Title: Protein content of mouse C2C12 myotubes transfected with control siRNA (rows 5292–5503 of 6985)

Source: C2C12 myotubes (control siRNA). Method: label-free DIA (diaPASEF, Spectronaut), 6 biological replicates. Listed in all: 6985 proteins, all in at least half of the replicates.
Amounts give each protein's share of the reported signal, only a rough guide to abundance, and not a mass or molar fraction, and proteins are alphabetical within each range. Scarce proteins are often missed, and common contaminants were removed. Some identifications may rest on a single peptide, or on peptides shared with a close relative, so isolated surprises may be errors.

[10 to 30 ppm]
- 2310061I04Rik – RIKEN cDNA 2310061I04 gene
- Abcb1b – ATP-dependent translocase ABCB1
- Abcc1 – Multidrug resistance-associated protein 1
- Abhd17b – Alpha/beta hydrolase domain-containing protein 17B
- Acvr2a – Activin receptor type-2A
- Agrn – Agrin
- Ajuba – LIM domain-containing protein ajuba
- Alg13 – UDP-N-acetylglucosamine transferase subunit ALG13
- Amot – Angiomotin
- Ankrd40 – Ankyrin repeat domain-containing protein 40
- Anln – Anillin
- Antxr1 – Anthrax toxin receptor 1
- Apbb1ip – Amyloid beta A4 precursor protein-binding family B member 1-interacting protein
- Apobec3 – DNA dC->dU-editing enzyme APOBEC-3
- Arfgef1 – Brefeldin A-inhibited guanine nucleotide-exchange protein 1
- Arih2 – E3 ubiquitin-protein ligase ARIH2
- Arl6ip4 – ADP-ribosylation factor-like protein 6-interacting protein 4
- Arpin – Arpin
- Arvcf – Splicing regulator ARVCF
- Atat1 – Alpha-tubulin N-acetyltransferase 1
- Atg13 – Autophagy-related protein 13
- Atxn1 – Ataxin-1
- Bcas3 – BCAS3 microtubule associated cell migration factor
- Becn1 – Beclin-1
- Bmp1 – Bone morphogenetic protein 1
- Bnip3 – BCL2/adenovirus E1B 19 kDa protein-interacting protein 3
- Brd7 – Bromodomain-containing protein 7
- Bud13 – BUD13 homolog
- Ca13 – Carbonic anhydrase 13
- Ca2 – Carbonic anhydrase 2
- Cadm1 – Cell adhesion molecule 1
- Casp9 – Caspase-9
- Ccdc50 – Coiled-coil domain-containing protein 50
- Ccdc91 – Coiled-coil domain-containing protein 91
- Cd164 – Sialomucin core protein 24
- Cd2ap – CD2-associated protein
- Cdc123 – Translation initiation factor eIF2 assembly protein
- Cdc37l1 – Hsp90 co-chaperone Cdc37-like 1
- Cdc42ep2 – Cdc42 effector protein 2
- Cdk17 – Cyclin-dependent kinase 17
- Cdk2 – Cyclin-dependent kinase 2
- Cep131 – Centrosomal protein of 131 kDa
- Cep43 – Centrosomal protein 43
- Cfap20 – Cilia- and flagella-associated protein 20
- Chd7 – Chromodomain-helicase-DNA-binding protein 7
- Clasp2 – CLIP-associating protein 2
- Clcn4 – H(+)/Cl(-) exchange transporter 4
- Cnot10 – CCR4-NOT transcription complex subunit 10
- Cradd – Death domain-containing protein CRADD
- Crls1 – Cardiolipin synthase (CMP-forming)
- Crocc – Rootletin
- Ctsf – Cathepsin F
- Cttnbp2nl – CTTNBP2 N-terminal-like protein
- Dab2ip – Disabled homolog 2-interacting protein
- Denr – Density-regulated protein
- Dffa – DNA fragmentation factor subunit alpha
- Dhtkd1 – 2-oxoadipate dehydrogenase complex component E1
- Dhx35 – DEAH (Asp-Glu-Ala-His) box polypeptide 35
- Dram2 – DNA damage-regulated autophagy modulator protein 2
- Drp2 – Dystrophin-related protein 2
- Dstyk – Dual serine/threonine and tyrosine protein kinase
- Dvl1 – Segment polarity protein dishevelled homolog DVL-1
- Dynlt3 – Dynein light chain Tctex-type 3
- Eif4enif1 – Eukaryotic translation initiation factor 4E transporter
- Emc9 – ER membrane protein complex subunit 9
- ENSEMBL:ENSBTAP00000018574 – taurus) 55 kDa protein
- Erg28 – Ergosterol biosynthetic protein 28 homolog
- Exoc6 – Exocyst complex component 6
- Fam76b – Protein FAM76B
- Fbxo22 – F-box only protein 22
- Fem1aa – Protein fem-1 homolog A-A
- Fez2 – Fasciculation and elongation protein zeta-2
- Fgfbp1 – Fibroblast growth factor-binding protein 1
- Fhip1b – FHF complex subunit HOOK-interacting protein 1B
- Foxk2 – Forkhead box protein K2
- Fsd1l – FSD1-like protein
- Fuca1 – Tissue alpha-L-fucosidase
- Fxyd1 – Phospholemman
- Gemin6 – Gem-associated protein 6
- Gkap1 – G kinase-anchoring protein 1
- Glul – Glutamine synthetase
- Golph3l – Golgi phosphoprotein 3-like
- Gpr89 – Golgi pH regulator
- Gse1 – Genetic suppressor element 1
- Hacl1 – 2-hydroxyacyl-CoA lyase 1
- Hook2 – Protein Hook homolog 2
- Hpf1 – Histone PARylation factor 1
- Hspa12a – Heat shock 70 kDa protein 12A
- Iah1 – Isoamyl acetate-hydrolyzing esterase 1 homolog
- Ift20 – Intraflagellar transport protein 20 homolog
- Ints8 – Integrator complex subunit 8
- Jun – Transcription factor Jun
- Kansl2 – KAT8 regulatory NSL complex subunit 2
- Kdm4a – Lysine-specific demethylase 4A
- Kmt2d – Histone-lysine N-methyltransferase
- Kri1 – Protein KRI1 homolog
- Lmcd1 – LIM and cysteine-rich domains protein 1
- Lyrm2 – LYR motif-containing protein 2
- Lysmd3 – LysM and putative peptidoglycan-binding domain-containing protein 3
- Mark3 – MAP/microtubule affinity-regulating kinase 3
- Mast4 – Microtubule-associated serine/threonine-protein kinase 4
- Mcm3ap – Germinal-center associated nuclear protein
- Med19 – Mediator of RNA polymerase II transcription subunit 19
- Med23 – Mediator of RNA polymerase II transcription subunit 23
- Med25 – Mediator of RNA polymerase II transcription subunit 25
- Med8 – Mediator of RNA polymerase II transcription subunit 8
- Mgat4b – Alpha-1,3-mannosyl-glycoprotein 4-beta-N-acetylglucosaminyltransferase B
- Micall2 – MICAL-like protein 2
- Myo9b – Unconventional myosin-IXb
- Nfyc – Nuclear transcription factor Y subunit gamma
- Nherf1 – Na(+)/H(+) exchange regulatory cofactor NHE-RF1
- Nhsl3 – NHS-like protein 3
- Nop9 – Nucleolar protein 9
- Nsun5 – 28S rRNA (cytosine-C(5))-methyltransferase
- Nudt3 – Diphosphoinositol polyphosphate phosphohydrolase 1
- Oxnad1 – Oxidoreductase NAD-binding domain-containing protein 1
- Paip2 – Polyadenylate-binding protein-interacting protein 2
- Pank4 – 4'-phosphopantetheine phosphatase
- Pbx3 – Pre-B-cell leukemia transcription factor 3
- Pcyt2 – Ethanolamine-phosphate cytidylyltransferase
- Pgm3 – Phosphoacetylglucosamine mutase
- Phf3 – PHD finger protein 3
- Phka2 – Phosphorylase b kinase regulatory subunit alpha, liver isoform
- Pick1 – PRKCA-binding protein
- Pigp – Phosphatidylinositol N-acetylglucosaminyltransferase subunit P
- Pigw – Glucosaminyl-phosphatidylinositol-acyltransferase PIGW
- Plekha7 – Pleckstrin homology domain-containing family A member 7
- Plekhf2 – Pleckstrin homology domain-containing family F member 2
- Pnmal2 – PNMA-like 2
- Pold1 – DNA polymerase delta catalytic subunit
- Polr1h – DNA-directed RNA polymerase I subunit RPA12
- Polrmt – DNA-directed RNA polymerase, mitochondrial
- Pom121 – Nuclear envelope pore membrane protein POM 121
- Ppan – Suppressor of SWI4 1 homolog
- Ppp1r16a – Protein phosphatase 1 regulatory subunit 16A
- Ppp2r1b – Serine/threonine-protein phosphatase 2A 65 kDa regulatory subunit A beta isoform
- Ppp4r1 – Serine/threonine-protein phosphatase 4 regulatory subunit 1
- Prelid3b – PRELI domain containing protein 3B
- Prim1 – DNA primase small subunit
- Prkd3 – Serine/threonine-protein kinase D3
- Prmt9 – Protein arginine N-methyltransferase 9
- Prorp – Mitochondrial ribonuclease P catalytic subunit
- Psmg4 – Proteasome assembly chaperone 4
- Ptcd1 – Pentatricopeptide repeat-containing protein 1, mitochondrial
- Pten – Phosphatidylinositol 3,4,5-trisphosphate 3-phosphatase and dual-specificity protein phosphatase PTEN
- Pusl1 – tRNA pseudouridine synthase-like 1
- Pxk – PX domain-containing protein kinase-like protein
- Rab32 – Ras-related protein Rab-32
- Rbpj – Recombining binding protein suppressor of hairless
- Rere – Arginine-glutamic acid dipeptide repeats protein
- Rhbdd3 – Rhomboid domain-containing protein 3
- Rimoc1 – RAB7A-interacting MON1-CCZ1 complex subunit 1
- Rmc1 – Regulator of MON1-CCZ1 complex
- Rnase1 – Ribonuclease pancreatic
- Rnf2 – E3 ubiquitin-protein ligase RING2
- Rnf7 – RING-box protein 2
- Rpf1 – Ribosome production factor 1
- Rps6kb2 – Ribosomal protein S6 kinase beta-2
- Rps6kc1 – Ribosomal protein S6 kinase delta-1
- Rpusd2 – Pseudouridylate synthase RPUSD2
- Rrp8 – Ribosomal RNA-processing protein 8
- Rsrc2 – Arginine/serine-rich coiled-coil protein 2
- Rybp – RING1 and YY1-binding protein
- Scyl2 – SCY1-like protein 2
- Sdad1 – Protein SDA1 homolog
- Sec22a – Vesicle-trafficking protein SEC22a
- Sema3c – Semaphorin-3C
- Serinc5 – Serine incorporator 5
- Setd1a – Histone-lysine N-methyltransferase SETD1A
- Shc1 – SHC-transforming protein 1
- Slc4a8 – Electroneutral sodium bicarbonate exchanger 1
- Smad4 – Mothers against decapentaplegic homolog 4
- Smg8 – Nonsense-mediated mRNA decay factor SMG8
- Spen – Msx2-interacting protein
- Spry1 – Protein sprouty homolog 1
- Srebf2 – Sterol regulatory element-binding protein 2
- Stk11ip – Serine/threonine-protein kinase 11-interacting protein
- Synm – Synemin
- Tada1 – Transcriptional adapter 1
- Tafazzin – Tafazzin
- Tbce – Tubulin-specific chaperone E
- Tead1 – Transcriptional enhancer factor TEF-1
- Tecpr1 – Tectonin beta-propeller repeat-containing protein 1
- Tesk1 – Dual specificity testis-specific protein kinase 1
- Tfb1m – Dimethyladenosine transferase 1, mitochondrial
- Tfdp1 – Transcription factor Dp-1
- Tmem120a – Transmembrane protein 120A
- Tnfrsf12a – Tumor necrosis factor receptor superfamily member 12A
- Tnfrsf1a – Tumor necrosis factor receptor superfamily member 1A
- Tnfsf9 – Tumor necrosis factor ligand superfamily member 9
- Tob1 – Protein Tob1
- Tpx2 – Targeting protein for Xklp2
- Trim24 – Transcription intermediary factor 1-alpha
- Trmt2a – tRNA (uracil-5-)-methyltransferase homolog A
- Trp53rka – Transformation-related protein 53-regulating kinase A
- Tsen15 – tRNA-splicing endonuclease subunit Sen15
- Tti1 – TELO2-interacting protein 1 homolog
- Uhrf1 – E3 ubiquitin-protein ligase UHRF1
- Usp20 – Ubiquitin carboxyl-terminal hydrolase 20
- Vps26c – Vacuolar protein sorting-associated protein 26C
- Wbp4 – WW domain-binding protein 4
- Wdr89 – WD repeat-containing protein 89
- Wwp2 – NEDD4-like E3 ubiquitin-protein ligase WWP2
- Xpot – Exportin-T
- Yap1 – Transcriptional coactivator YAP1
- Zfand6 – AN1-type zinc finger protein 6
- Zfp644 – Zinc finger protein 644
- Zfp91 – E3 ubiquitin-protein ligase ZFP91
- Zmym3 – Zinc finger MYM-type protein 3
- Znf318 – Zinc finger protein 318
- Znrd2 – Protein ZNRD2
- Zrsr2/Zrsr2-ps1 – U2 small nuclear ribonucleoprotein auxiliary factor 35 kDa subunit-related protein 2